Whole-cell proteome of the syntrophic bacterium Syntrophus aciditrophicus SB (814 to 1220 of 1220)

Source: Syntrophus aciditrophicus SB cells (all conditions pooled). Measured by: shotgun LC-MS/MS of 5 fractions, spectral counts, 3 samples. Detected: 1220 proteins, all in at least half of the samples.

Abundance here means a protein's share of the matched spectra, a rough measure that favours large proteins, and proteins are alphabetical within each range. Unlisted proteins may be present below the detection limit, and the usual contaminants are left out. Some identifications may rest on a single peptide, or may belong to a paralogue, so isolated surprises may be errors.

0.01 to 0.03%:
• Acyl carrier protein (acpP) [Q2LQM3]
• Shikimate dehydrogenase (NADP(+)) (aroE) [Q2LUD4]
• Adenosylmethionine-8-amino-7-oxononanoate aminotransferase (bioA) [Q2LQF6]
• Probable butyrate kinase (buk) [Q2LV35]
• Magnesium transport protein CorA (corA) [Q2LUE3]
• Diaminopimelate epimerase (dapF) [Q2LYC5]
• GTPase Der (der) [Q2LVR7]
• RNA polymerase-binding transcription factor DksA (dksA) [Q2LSS1]
• Chaperone protein DnaJ (dnaJ) [Q2LRW9]
• DNA polymerase III subunit gamma/tau (dnaX) [Q2LYB8]
• D-aminoacyl-tRNA deacylase (dtd) [Q2LTS7]
• 1-deoxy-D-xylulose 5-phosphate reductoisomerase (dxr) [Q2LTQ9]
• 1-deoxy-D-xylulose-5-phosphate synthase (dxs) [Q2LUA7]
• (Bos taurus) hypothetical protein (ENSEMBL:ENSBTAP00000013050)
• Methionyl-tRNA formyltransferase (fmt) [Q2LRX4]
• Porphobilinogen deaminase (hemC) [Q2LQU2]
• 1-(5-phosphoribosyl)-5-[(5-phosphoribosylamino)methylideneamino] imidazole-4-carboxamide isomerase (hisA) [Q2LVE9]
• Imidazoleglycerol-phosphate dehydratase (hisB) [Q2LVF5]
• Histidinol-phosphate aminotransferase (hisC) [Q2LST8]
• 4-diphosphocytidyl-2-C-methyl-D-erythritol kinase (ispE) [Q2LUJ9]
• 2-dehydro-3-deoxyphosphooctonate aldolase (kdsA) [Q2LSM7]
• Phosphatidylglycerol--prolipoprotein diacylglyceryl transferase (lgt) [Q2LQ42]
• Apolipoprotein N-acyltransferase (lnt) [Q2LTK8]
• Lipoprotein-releasing system ATP-binding protein LolD (lolD) [Q2LVM2]
• 1,4-dihydroxy-2-naphthoyl-CoA synthase (menB) [Q2LXE4]
• 2-succinyl-5-enolpyruvyl-6-hydroxy-3-cyclohexene-1-carboxylate synthase (menD) [Q2LXE3]
• tRNA dimethylallyltransferase 1 (miaA1) [Q2LTI8]
• tRNA modification GTPase MnmE (mnmE) [Q2LSF6]
• Transcriptional regulator MraZ (mraZ) [Q2LR40]
• NAD kinase (nadK) [Q2LSY0]
• Transcription antitermination protein NusB (nusB) [Q2LQK4]
• GTPase Obg (obg) [Q2LR77]
• Glucose-6-phosphate isomerase (pgi) [Q2LRD0]
• Phosphatidylserine decarboxylase proenzyme (psd) [Q2LTR6]
• Phosphate import ATP-binding protein PstB (pstB) [Q2LTG0]
• Amidophosphoribosyltransferase (purF) [Q2LXX4]
• DNA repair protein RadA (radA) [Q2LSJ5]
• Ribosome-binding factor A (rbfA) [Q2LWT9]
• Recombination protein RecR (recR) [Q2LYF5]
• Ribosomal protein uS12 methylthiotransferase RimO (rimO) [Q2LQ68]
• Large ribosomal subunit protein uL13 (rplM) [Q2LPM2]
• Large ribosomal subunit protein uL24 (rplX) [Q2LQA9]
• Large ribosomal subunit protein bL27 (rpmA) [Q2LR76]
• Large ribosomal subunit protein bL28 (rpmB) [Q2LTU0]
• Small ribosomal subunit protein uS14 (rpsZ) [Q2LQA7]
• RNA-splicing ligase RtcB (rtcB) [Q2LQH8]
• NAD(P)H dehydrogenase (quinone) (SYNAS_03520) [Q2LPM7]
• Nucleotide-binding protein SYNAS_12170 (SYNAS_12170) [Q2LSN7]
• Putative nickel-responsive regulator (SYNAS_20170) [Q2LUY2]
• Protein translocase subunit (SYN_00014) [Q2LYD2]
• Transcriptional regulator with HTH domain (SYN_00015) [Q2LYD1]
• Phosphotyrosine protein phosphatase (SYN_00054) [Q2LTF6]
• Iron-sulfur cluster carrier protein (SYN_00081) [Q2LWI2]
• Mannose-6-phosphate isomerase (SYN_00111) [Q2LSH6]
• Pili retraction protein (SYN_00126) [Q2LRM4]
• Heme export protein (SYN_00149) [Q2LYA6]
• Nucleoid-associated protein SYN_00162 (SYN_00162) [Q2LYB7]
• Aminotransferase (SYN_00168) [Q2LYC4]
• Response regulator receiver domain (SYN_00173) [Q2LQ08]
• Metal-dependent hydrolase (SYN_00175) [Q2LQ10]
• L-lysine 2,3-aminomutase (SYN_00182) [Q2LRN4]
• Peptidoglycan binding protein (SYN_00224) [Q2LY01]
• Cobalt-zinc-cadmium resistance protein (SYN_00225) [Q2LY02]
• Molybdopterin-guanine dinucleotide biosynthesis protein B (SYN_00289) [Q2LWY7]
• Hypothetical membrane protein (SYN_00290) [Q2LWY8]
• Hypothetical cytosolic protein (SYN_00300) [Q2LWX7]
• Zn-dependent hydrolases, including glyoxylases (SYN_00320) [Q2LXM4]
• von Willebrand factor type A domain protein (SYN_00328) [Q2LXL9]
• Hypothetical membrane protein (SYN_00354) [Q2LXI7]
• Hypothetical membrane protein (SYN_00355) [Q2LXI8]
• Sulfate transport system permease protein (SYN_00366) [Q2LXH9]
• Glycosyltransferase involved in cell wall biogenesis (SYN_00376) [Q2LXH1]
• ABC-type sugar transport system, periplasmic component (SYN_00391) [Q2LS58]
• Hypothetical cytosolic protein (SYN_00396) [Q2LS62]
• Permease (SYN_00415) [Q2LSQ8]
• L-aspartate oxidase (SYN_00424) [Q2LSP9]
• ATP-dependent DNA helicase (SYN_00427) [Q2LR62]
• Chemotaxis protein (SYN_00435) [Q2LR57]
• Fe-S oxidoreductase (SYN_00436) [Q2LR52]
• Sodium-dependent phosphate transporter (SYN_00468) [Q2LUX4]
• GMP synthase (Glutamine-hydrolyzing) (SYN_00475) [Q2LUY4]
• Hypothetical cytosolic protein (SYN_00486) [Q2LUZ9]
• Type I restriction enzyme endonuclease subunit (SYN_00497) [Q2LV05]
• LemA family protein (SYN_00535) [Q2LR07]
• Signal peptidase II (PSP1)-like protein (SYN_00559) [Q2LUB7]
• Acetyltransferase (GNAT) family protein (SYN_00562) [Q2LSC8]
• Hypothetical cytosolic protein (SYN_00563) [Q2LSC7]
• Acetylornithine aminotransferase / Succinyldiaminopimelate aminotransferase (SYN_00570) [Q2LSD8]
• Transcription termination/antitermination protein NusG (SYN_00580) [Q2LVW1]
• AsnC family transcription regulatory protein (SYN_00582) [Q2LVW7]
• Hypothetical membrane protein (SYN_00586) [Q2LVX2]
• Hydrogenase maturation factor (SYN_00598) [Q2LVY3]
• Hypothetical membrane protein (SYN_00612) [Q2LTU4]
• Hypothetical cytosolic protein (SYN_00618) [Q2LW02]
• Tungsten formylmethanofuran dehydrogenase subunit E (SYN_00638) [Q2LQ23]
• Replicative DNA helicase (SYN_00640) [Q2LUJ4]
• Phosphate butyryltransferase (SYN_00654) [Q2LV36]
• Iron-sulfur flavoprotein (SYN_00657) [Q2LV34]
• Glutamate decarboxylase (SYN_00664) [Q2LV45]
• Hypothetical cytosolic protein (SYN_00675) [Q2LV52]
• Alpha-amylase (SYN_00687) [Q2LV73]
• Pyruvate synthase alpha chain (SYN_00692) [Q2LV77]
• Hypothetical exported protein (SYN_00707) [Q2LV96]
• L-aspartate oxidase (SYN_00729) [Q2LVB8]
• Uncharacterized protein involved in formate dehydrogenase formation (SYN_00734) [Q2LVC2]
• Outer membrane protein slp (SYN_00737) [Q2LVC7]
• Acetyl-CoA synthetase beta subunit (SYN_00748) [Q2LVD4]
• Hypothetical RNA binding protein (SYN_00752) [Q2LVD9]
• ABC transporter ATP-binding protein (SYN_00774) [Q2LVT9]
• Signal transduction histidine kinase (SYN_00776) [Q2LVU1]
• Small heat shock protein (SYN_00784) [Q2LVT0]
• Glycine reductase complex proprotein subunit of protein B (SYN_00803) [Q2LVR2]
• Metalloprotease, insulinase family (SYN_00812) [Q2LVQ2]
• Thioesterase superfamily protein (SYN_00847) [Q2LWD3]
• Hypothetical cytosolic protein (SYN_00862) [Q2LWB2]
• Potassium/proton antiporter (SYN_00864) [Q2LX67]
• Response regulator containing a CheY-like receiver domain and an HD-GYP domain (SYN_00875) [Q2LRL9]
• Hypothetical cytosolic protein (SYN_00900) [Q2LTS9]
• Aminotransferase (SYN_00908) [Q2LTS0]
• Non-proteolytic protein peptidase M22 family, putative molecular chaperone (SYN_00914) [Q2LTR2]
• Inositol-1-monophosphatase (SYN_00928) [Q2LVM7]
• CoA pyrophosphatase (SYN_00932) [Q2LSP6]
• Hydrolase, haloacid dehalogenase-like family (SYN_00933) [Q2LSP7]
• Peptidoglycan-specific endopeptidase, M23 family (SYN_00940) [Q2LSN6]
• Nitrogen regulatory IIA protein (SYN_00943) [Q2LSN1]
• RNA polymerase sigma-54 factor (SYN_00945) [Q2LSN3]
• 3-deoxy-manno-octulosonate-8-phosphatase (SYN_00949) [Q2LSM6]
• Alanine dehydrogenase (SYN_00979) [Q2LSK0]
• Appr-1-p histone processing protein (SYN_01003) [Q2LUU1]
• Hypothetical exported protein (SYN_01007) [Q2LUU7]
• Deacetylase family protrein (SYN_01017) [Q2LSF7]
• Sir2 family of NAD+-dependent deacetylase (SYN_01020) [Q2LSF2]
• SAM-dependent methyltransferase related to tRNA (Uracil-5-)-methyltransferase (SYN_01023) [Q2LSE5]
• Transcription elongation factor (SYN_01033) [Q2LTP9]
• XdhC protein (SYN_01045) [Q2LX33]
• 4-alpha-glucanotransferase (SYN_01069) [Q2LX55]
• Transcriptional regulator containing GAF, AAA-type ATPase, and DNA binding domains (SYN_01090) [Q2LUG3]
• UDP-N-acetyl-D-galactosamine 6-dehydrogenase (SYN_01113) [Q2LPV2]
• dTDP-glucose 4,6-dehydratase (SYN_01130) [Q2LPS4]
• 3-oxoacyl-[acyl-carrier-protein] synthase III (SYN_01150) [Q2LPP8]
• Hypothetical cytosolic protein (SYN_01160) [Q2LPN5]
• SAM-dependent methyltransferase (SYN_01163) [Q2LWH0]
• Histidinol-phosphate aminotransferase (SYN_01164) [Q2LWH1]
• Hypothetical cytosolic protein (SYN_01176) [Q2LWG3]
• Metallo-beta-lactamase superfamily protein (SYN_01177) [Q2LWF4]
• Dinitrogenase iron-molybdenum cofactor protein (SYN_01180) [Q2LWF7]
• NifU-like protein involved in Fe-S cluster formation (SYN_01183) [Q2LWF0]
• Periplasmic protein involved in polysaccharide export (SYN_01205) [Q2LPV6]
• Phosphate butyryltransferase (SYN_01211) [Q2LW60]
• 4-aminobutyrate aminotransferase (SYN_01215) [Q2LW66]
• Metallo cofactor biosynthesis protein (SYN_01224) [Q2LW76]
• Cbs domain containing protein (SYN_01241) [Q2LW89]
• Hypothetical cytosolic protein (SYN_01249) [Q2LWA1]
• Cell division protein (SYN_01274) [Q2LQ67]
• 1-acyl-sn-glycerol-3-phosphate acyltransferase (SYN_01275) [Q2LQ66]
• General secretion pathway protein F (SYN_01284) [Q2LQ79]
• Copper chaperone copZ (SYN_01289) [Q2LX23]
• Response regulators consisting of a CheY-like receiver domain and a winged-helix DNA-binding domain (SYN_01292) [Q2LX20]
• Isochorismatase (SYN_01294) [Q2LX27]
• Hypothetical cytosolic protein (SYN_01357) [Q2LR82]
• Hypothetical membrane protein (SYN_01358) [Q2LSC3]
• Hypothetical cytosolic protein (SYN_01375) [Q2LSA6]
• Isocitrate dehydrogenase (SYN_01410) [Q2LUM6]
• Hydrolase (SYN_01415) [Q2LUM2]
• Hypothetical cytosolic protein (SYN_01416) [Q2LUN1]
• Putative tRNA (5-methylaminomethyl-2-thiouridylate)-methyltransferase / fibronectin/fibrinogen-binding protein (SYN_01419) [Q2LUM8]
• Outer membrane B12 receptor (SYN_01425) [Q2LQ33]
• HD domain protein (SYN_01428) [Q2LQ30]
• 23S rRNA methyltransferase (SYN_01444) [Q2LQ38]
• UPF0056 inner membrane protein (SYN_01458) [Q2LRX6]
• Tetratricopeptide repeat family protein (SYN_01500) [Q2LSV1]
• Tetratricopeptide repeat family protein (SYN_01501) [Q2LSV2]
• Hypothetical cytosolic protein (SYN_01544) [Q2LVJ3]
• Fibronectin type III domain protein (SYN_01547) [Q2LVJ9]
• General secretion pathway protein D (SYN_01548) [Q2LVJ8]
• Hypothetical cytosolic protein (SYN_01614) [Q2LXX9]
• 2,3-dihydroxybenzoate-AMP ligase (SYN_01638) [Q2LXW4]
• NADH:ubiquinone oxidoreductase, NADH-binding subunit (SYN_01648) [Q2LXV5]
• Hypothetical membrane protein (SYN_01671) [Q2LXS8]
• Hypothetical cytosolic protein (SYN_01673) [Q2LXT0]
• Hypothetical cytosolic protein (SYN_01687) [Q2LXR4]
• Acyltransferase (SYN_01692) [Q2LXQ9]
• 3-oxoacyl-[acyl-carrier-protein] synthase (SYN_01694) [Q2LXR1]
• Signal transduction histidine kinase (SYN_01701) [Q2LXP9]
• Ribulose-phosphate 3-epimerase (SYN_01763) [Q2LWS2]
• Cytokinin riboside 5'-monophosphate phosphoribohydrolase (SYN_01766) [Q2LWS8]
• Pseudouridine synthase (SYN_01800) [Q2LWV4]
• Sigma-54-dependent transcriptional regulator (SYN_01809) [Q2LWW3]
• HesA/moeB/thiF type protein (SYN_01833) [Q2LTW5]
• Hypothetical cytosolic protein (SYN_01905) [Q2LU37]
• UvrD/rep helicase (SYN_01911) [Q2LU40]
• Nif3-related protein (SYN_01923) [Q2LUC1]
• Hypothetical membrane protein (SYN_01927) [Q2LUC6]
• Glucose/sorbosone dehydrogenase (SYN_01932) [Q2LUD0]
• Anthranilate synthase component II (SYN_01946) [Q2LUE6]
• Acyl-CoA synthetase (SYN_01949) [Q2LRG1]
• Signal transduction histidine kinase (SYN_01954) [Q2LRG0]
• Acetolactate synthase (SYN_01965) [Q2LTI3]
• Cytochrome d ubiquinol oxidase subunit I (SYN_01976) [Q2LUI1]
• ABC transporter ATP-binding protein (SYN_01994) [Q2LU95]
• Hypothetical exported protein (SYN_01996) [Q2LU97]
• Hypothetical cytosolic protein (SYN_02004) [Q2LU87]
• Act domain-containing protein (SYN_02007) [Q2LU81]
• Hypothetical cytosolic protein (SYN_02059) [Q2LY82]
• Hypothetical cytosolic protein (SYN_02060) [Q2LY83]
• Export ABC transporter ATP-binding protein / export ABC transporter permease protein (SYN_02065) [Q2LY71]
• ABC-type transport system involved in resistance to organic solvents, ATPase component (SYN_02069) [Q2LY70]
• Swf/snf family helicase (SYN_02071) [Q2LY67]
• MutT/nudix family protein (SYN_02072) [Q2LY68]
• Hypothetical cytosolic protein (SYN_02087) [Q2LY54]
• Transcriptional regulator, LysR family (SYN_02121) [Q2LS85]
• Threonine synthase (SYN_02122) [Q2LS84]
• Iron-sulfur flavoprotein (SYN_02131) [Q2LS95]
• CDP-diacylglycerol--glycerol-3-phosphate 3-phosphatidyltransferase (SYN_02166) [Q2LTA5]
• Oligopeptide transport ATP-binding protein (SYN_02171) [Q2LTB3]
• Oligopeptide transport ATP-binding protein (SYN_02172) [Q2LTB2]
• Cold shock protein (SYN_02175) [Q2LTC0]
• Signal transduction histidine kinase (SYN_02213) [Q2LYG0]
• Response regulator with sigma 54 interaction domain (SYN_02214) [Q2LYF9]
• UDP-sugar diphosphatase / 5'-nucleotidase (SYN_02264) [Q2LQV3]
• Transcriptional regulator AsnC family (SYN_02265) [Q2LQV4]
• Hypothetical cytosolic protein (SYN_02271) [Q2LQU0]
• Ribosomal RNA small subunit methyltransferase E (SYN_02278) [Q2LQT8]
• Dienelactone hydrolase family protein (SYN_02346) [Q2LQL4]
• Acetyl-CoA hydrolase/transferase (SYN_02360) [Q2LPI7]
• Hypothetical membrane protein (SYN_02387) [Q2LXG2]
• Outer membrane protein (SYN_02403) [Q2LXE7]
• Hypothetical cytosolic protein (SYN_02410) [Q2LXD4]
• Transcriptional regulator TetR family (SYN_02416) [Q2LXD0]
• Hypothetical exported protein (SYN_02428) [Q2LXB4]
• Hypothetical cytosolic protein (SYN_02435) [Q2LXB0]
• Pyridine nucleotide-disulphide oxidoreductase family protein (SYN_02447) [Q2LR86]
• Hypoxanthine phosphoribosyltransferase (SYN_02450) [Q2LR80]
• Dimethylallyltransferase / geranyltranstransferase / geranylgeranyl pyrophosphate synthetase (SYN_02457) [Q2LUA8]
• Deoxyhypusine synthase-like protein (SYN_02461) [Q2LUA3]
• Hypothetical cytosolic protein (SYN_02476) [Q2LX13]
• Exonuclease (SYN_02479) [Q2LX10]
• Chaperone SurA (SYN_02487) [Q2LRQ8]
• Hypothetical cytosolic protein (SYN_02494) [Q2LW31]
• Hypothetical membrane protein (SYN_02542) [Q2LTD7]
• PAS sensory box/GGDEF family protein (SYN_02543) [Q2LTD8]
• Hypothetical cytosolic protein (SYN_02548) [Q2LTD3]
• Indole-3-glycerol phosphate synthase (SYN_02591) [Q2LPX5]
• Acetate CoA-transferase YdiF (SYN_02597) [Q2LPX0]
• Hypothetical cytosolic protein (SYN_02625) [Q2LX86]
• Sucrose phosphorylase (SYN_02630) [Q2LX80]
• Glucose-1-phosphate thymidylyltransferase (SYN_02647) [Q2LWQ0]
• CDP-glucose 4,6-dehydratase (SYN_02648) [Q2LWQ1]
• Glucose-1-phosphate cytidylyltransferase (SYN_02649) [Q2LWQ2]
• Methyltransferase (SYN_02651) [Q2LWP5]
• Putative cephalosporin hydroxylase (SYN_02654) [Q2LWP8]
• NAD dependent epimerase/dehydratase family (SYN_02661) [Q2LWN6]
• UDP-glucose 4-epimerase (SYN_02668) [Q2LWN4]
• Zinc-binding dehydrogenase (SYN_02677) [Q2LWM5]
• Hypothetical cytosolic protein (SYN_02716) [Q2LRV7]
• Hypothetical exported protein (SYN_02730) [Q2LRU4]
• Transcriptional regulator (SYN_02743) [Q2LRT3]
• Hypothetical cytosolic protein (SYN_02748) [Q2LRS5]
• Hypothetical cytosolic protein (SYN_02749) [Q2LRS1]
• Type II restriction enzyme, methylase subunit (SYN_02752) [Q2LRS4]
• Protease I (SYN_02766) [Q2LUE8]
• ATP/GTP hydrolase (SYN_02780) [Q2LTJ6]
• PhoH protein (SYN_02794) [Q2LTL2]
• Tetratricopeptide repeat domain with UbiE methylase (SYN_02802) [Q2LT35]
• Pts system fructose IIA component (SYN_02844) [Q2LSZ1]
• Acetyltransferase GNAT family (SYN_02847) [Q2LSZ4]
• Hypothetical cytosolic protein (SYN_02865) [Q2LSX4]
• dTDP-glucose 4,6-dehydratase (SYN_02866) [Q2LSX5]
• Transcriptional regulator with sigma 54 interaction domain (SYN_02899) [Q2LRH6]
• DNA 3'-5' helicase II (SYN_02908) [Q2LRI5]
• ATPase protein (SYN_02911) [Q2LRI3]
• Hypothetical membrane protein (SYN_02914) [Q2LRJ0]
• Ferridoxin (SYN_02918) [Q2LRJ7]
• Hypothetical membrane protein (SYN_02932) [Q2LTN4]
• Hypothetical cytosolic protein (SYN_02933) [Q2LTN5]
• Phosphoesterase (SYN_02934) [Q2LTN6]
• UDP-N-acetylglucosamine pyrophosphorylase (SYN_02960) [Q2LRC2]
• Hypothetical cytosolic protein (SYN_03024) [Q2LVV4]
• Putative periplasmic protein (SYN_03043) [Q2LR17]
• Putative periplasmic protein (SYN_03044) [Q2LR16]
• ATP phosphoribosyltransferase (SYN_03109) [Q2LVF3]
• Thiol:disulfide interchange protein (SYN_03114) [Q2LWX1]
• Flavodoxin (SYN_03151) [Q2LRH1]
• 2-oxoacid ferredoxin oxidoreductase, alpha subunit (SYN_03162) [Q2LRN8]
• 2-oxoacid ferredoxin oxidoreductase, beta subunit (SYN_03163) [Q2LRN7]
• Hypothetical cytosolic protein (SYN_03164) [Q2LRR8]
• Hypothetical cytosolic protein (SYN_03220) [Q2LTA6]
• Zn-dependent protease with chaperone function (SYN_03230) [Q2LYG7]
• Membrane protein (SYN_03234) [Q2LYI0]
• Phosphate transport system permease protein PstA (SYN_03279) [Q2LYD4]
• Hypothetical cytosolic protein (SYN_03294) [Q2LQI8]
• Hypothetical cytosolic protein (SYN_03526) [Q2LSV0]
• Hypothetical cytosolic protein (SYN_03587) [Q2LU29]
• Hypothetical cytosolic protein (SYN_03712) [Q2LVN1]
• Hypothetical exported protein (SYN_03781) [Q2LWW5]
• Triosephosphate isomerase (SYN_03790) [Q2LWZ3]
• Ubiquinone/menaquinone biosynthesis C-methyltransferase UbiE (ubiE) [Q2LWY4]
• Exodeoxyribonuclease 7 large subunit (xseA) [Q2LUA1]

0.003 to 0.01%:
• A2A4G1
• Carbamoyl-phosphate synthase small chain (carA) [Q2LXX2]
• Flagellar L-ring protein (flgH) [Q2LT21]
• Phosphoheptose isomerase (gmhA) [Q2LUI0]
• 4-hydroxy-3-methylbut-2-enyl diphosphate reductase (ispH) [Q2LUA5]
• 3-deoxy-manno-octulosonate cytidylyltransferase (kdsB) [Q2LY80]
• 3-isopropylmalate dehydratase small subunit (leuD) [Q2LWJ1]
• Methionine aminopeptidase (map) [Q2LQB6]
• Isochorismate synthase MenF (menF) [Q2LXF2]
• Molybdenum cofactor guanylyltransferase (mobA) [Q2LUZ4]
• UDP-N-acetylmuramoylalanine--D-glutamate ligase (murD) [Q2LR50]
• DNA mismatch repair protein MutL (mutL) [Q2LUR5]
• Uridylate kinase (pyrH) [Q2LTQ5]
• RecBCD enzyme subunit RecD (recD) [Q2LTC7]
• Ribosome maturation factor RimM (rimM) [Q2LVU6]
• Large ribosomal subunit protein bL31 (rpmE) [Q2LWU8]
• Small ribosomal subunit protein bS21 (rpsU) [Q2LWS7]
• Holliday junction branch migration complex subunit RuvB (ruvB) [Q2LRA8]
• Nuclease SbcCD subunit D (sbcD) [Q2LRF1]
• RmuC family protein (SYN_00197) [Q2LRQ6]
• Formamidopyrimidine-DNA glycosylase (SYN_00204) [Q2LY20]
• Export ABC transporter ATP-binding protein (SYN_00241) [Q2LXA6]
• Export ABC transporter ATP-binding protein (SYN_00242) [Q2LXA5]
• Aldehyde dehydrogenase (SYN_00265) [Q2LT83]
• ABC-type molybdate transporter (SYN_00271) [Q2LT79]
• Hypothetical cytosolic protein (SYN_00278) [Q2LT67]
• DNA polymerase IV (SYN_00286) [Q2LWZ5]
• Endonuclease III N (SYN_00287) [Q2LWZ1]
• Hypothetical exported protein (SYN_00333) [Q2LXL3]
• Arsenical-resistance protein acr3 (SYN_00340) [Q2LXK1]
• Pentapeptide repeat domain protein (SYN_00349) [Q2LXJ6]
• Hypothetical exported protein (SYN_00413) [Q2LS00]
• Phosphoribosylaminoimidazole carboxylase NCAIR mutase subunit (SYN_00474) [Q2LUY5]
• NAD-dependent malic enzyme (SYN_00517) [Q2LPM4]
• Pyridoxal phosphate homeostasis protein (SYN_00571) [Q2LSD7]
• dTDP-4-dehydrorhamnose 3,5-epimerase (SYN_00576) [Q2LVW0]
• Ni2+ insertion GTPase (SYN_00599) [Q2LVY2]
• Methyltransferase (SYN_00667) [Q2LV42]
• Sensory domain linked to a LuxR regulatory protein (SYN_00715) [Q2LVA5]
• Hypothetical membrane protein (SYN_00721) [Q2LVA7]
• ABC transporter permease protein (SYN_00746) [Q2LVD6]
• ABC-type branched-chain amino acid transport systems, periplasmic component (SYN_00789) [Q2LVS6]
• CDP-diacylglycerol--serine O-phosphatidyltransferase (SYN_00912) [Q2LTR5]
• Tetratricopeptide repeat family protein (SYN_00951) [Q2LSM8]
• Chemotaxis protein (SYN_00959) [Q2LSL8]
• CarD-like transcriptional regulator (SYN_00997) [Q2LUT7]
• ADP-ribose pyrophosphatase (SYN_01018) [Q2LSF0]
• ErfK/ybiS/ycfS/ynhG family protein (SYN_01021) [Q2LSF3]
• Rhomboid family protein (SYN_01026) [Q2LSE8]
• Signal transduction histidine kinase with PAS domain (SYN_01291) [Q2LX21]
• Putative HNH nuclease YajD (SYN_01305) [Q2LUN7]
• Transposase and inactivated derivatives (SYN_01317) [Q2LS51]
• Pyruvoyl-dependent arginine decarboxylase (PvlArgDC) (SYN_01365) [Q2LSC0]
• Tetratricopeptide repeat family protein (SYN_01414) [Q2LUM3]
• Hypothetical membrane protein (SYN_01442) [Q2LQ40]
• Export ABC transporter ATP-binding protein (SYN_01460) [Q2LRY4]
• Sigma-54 dependent transcriptional regulator (SYN_01466) [Q2LRZ0]
• Cell wall-associated hydrolase (SYN_01486) [Q2LSW7]
• Hypothetical exported protein (SYN_01495) [Q2LSV6]
• Flp pilus assembly protein (SYN_01498) [Q2LSV9]
• ATPase (SYN_01513) [Q2LSU4]
• Queuosine biosynthesis protein (SYN_01559) [Q2LVK6]
• RelA / spoT related protein (SYN_01575) [Q2LRF6]
• Hypothetical cytosolic protein (SYN_01587) [Q2LW05]
• Folylpolyglutamate synthase / dihydrofolate synthase (SYN_01606) [Q2LQC5]
• Modulator of glutathione-dependent potassium efflux system (SYN_01609) [Q2LXY4]
• Molybdopterin dependent oxidoreductase (SYN_01672) [Q2LXS9]
• Hypothetical cytosolic protein (SYN_01679) [Q2LXS5]
• Hypothetical cytosolic protein (SYN_01689) [Q2LXR6]
• 3-oxoacyl-[acyl-carrier-protein] synthase III (SYN_01698) [Q2LXQ6]
• Xaa-pro dipeptidase (SYN_01769) [Q2LWS5]
• Type III restriction-modification system methylation subunit (SYN_01825) [Q2LTW3]
• MreB-like ATPase involved in cell division (SYN_01836) [Q2LTX1]
• MerR family regulatory protein (SYN_01853) [Q2LTY4]
• Sex pilus assembly protein (SYN_01865) [Q2LTZ9]
• ATPases of the AAA family (SYN_01904) [Q2LU38]
• Prephenate dehydrogenase (SYN_01933) [Q2LUC9]
• Signal transduction histidine kinase (SYN_02215) [Q2LYF8]
• 1,4-alpha-glucan branching enzyme (SYN_02257) [Q2LQV6]
• Precorrin-2 dehydrogenase / Sirohydrochlorin ferrochelatase (SYN_02276) [Q2LQT6]
• Hypothetical membrane protein (SYN_02333) [Q2LPH4]
• Serine phosphatase RsbU, regulator of sigma subunit (SYN_02359) [Q2LQH2]
• 3-oxoacyl-[acyl-carrier-protein] synthase 2 (SYN_02365) [Q2LQM4]
• Deoxycytidylate deaminase (SYN_02368) [Q2LQM7]
• Hypothetical cytosolic protein (SYN_02381) [Q2LQG1]
• Hypothetical cytosolic protein (SYN_02577) [Q2LQJ2]
• Acetyl-CoA synthetase beta subunit (SYN_02609) [Q2LPY1]
• CDP-4-dehydro-6-deoxy-D-gulose 4-reductase (SYN_02652) [Q2LWP6]
• Alpha-D-QuiNAc alpha-1,3-galactosyltransferase (SYN_02667) [Q2LWN3]
• Oxidoreductase (SYN_02682) [Q2LWL7]
• Hypothetical membrane protein (SYN_02715) [Q2LRW5]
• Sensory box/GGDEF family protein (SYN_02722) [Q2LRV5]
• Hypothetical membrane protein (SYN_02728) [Q2LRV2]
• Membrane-bound lytic murein transglycosylase D (SYN_02791) [Q2LTL0]
• Nicotinate-nucleotide pyrophosphorylase (Carboxylating) (SYN_02885) [Q2LUR3]
• NADPH-dependent FMN reductase (SYN_02920) [Q2LRJ5]
• Bacterial regulatory protein, Fis family (SYN_02924) [Q2LRK0]
• Cell division protein ZapA (SYN_02981) [Q2LRA1]
• Hypothetical cytosolic protein (SYN_02983) [Q2LWZ4]
• Hypothetical cytosolic protein (SYN_02999) [Q2LUF3]
• Hypothetical membrane protein (SYN_03097) [Q2LV62]
• Farnesyl pyrophosphate synthetase / geranyltranstransferase / farnesyltransferase / decaprenyl diphosphate synthase (SYN_03252) [Q2LQ56]
• Hypothetical cytosolic protein (SYN_03524) [Q2LST4]
• 4Fe-4S ferredoxin, iron-sulfur binding (SYN_03784) [Q2LWW8]
• Protein-export membrane protein SecG (SYN_03791) [Q2LWZ2]
• Hypothetical cytosolic protein (SYN_03854) [Q2LY57]
• Sec-independent protein translocase protein TatC (tatC) [Q2LXN7]
• Methylenetetrahydrofolate--tRNA-(uracil-5-)-methyltransferase TrmFO (trmFO) [Q2LT41]
• Exodeoxyribonuclease 7 small subunit (xseB) [Q2LUA0]